**CA2, Carbonic anhydrase, Canis lupus**

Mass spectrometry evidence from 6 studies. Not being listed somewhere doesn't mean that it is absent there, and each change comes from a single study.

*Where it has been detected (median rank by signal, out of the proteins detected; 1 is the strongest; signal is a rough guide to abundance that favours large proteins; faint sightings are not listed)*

SI-6 cells (Canis lupus familiaris with Influenza A virus) [#93 of 1300 (1 study)]
MDCK cells (Canis lupus familiaris with Influenza A virus) [#130 of 1300 (1 study)]
blood plasma [#130 of 220 (1 study)]

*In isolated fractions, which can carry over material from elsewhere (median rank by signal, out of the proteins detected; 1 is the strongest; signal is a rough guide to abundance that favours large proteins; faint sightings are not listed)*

MDCK cells, extracellular vesicles [#110 of 680 (2 studies, 82 to 130)]
cerebrospinal fluid, extracellular vesicles [#170 of 1300 (1 study)]
distal colon, mucus [#740 of 3600 (1 study)]
cecum, mucus [#740 of 2700 (1 study)]

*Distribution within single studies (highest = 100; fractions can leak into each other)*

stomach mucus 100, distal colon mucus 1, cecum mucus 1, proximal colon mucus 1, down to ileum mucus 1

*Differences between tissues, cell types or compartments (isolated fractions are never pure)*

pooled cerebrospinal fluid from dogs; SEC fraction 3 (EV-enriched) vs intact CSF: quantified only in SEC fraction 3 (n=3)
pooled cerebrospinal fluid from dogs; SEC fraction 3 vs SEC fraction 4: 7.5x higher (n=3)
pooled cerebrospinal fluid from dogs; SEC fraction 3 vs SEC fraction 5: 330x higher (n=3)
gastrointestinal mucus from dogs; duodenum vs stomach: 530x lower (n=2)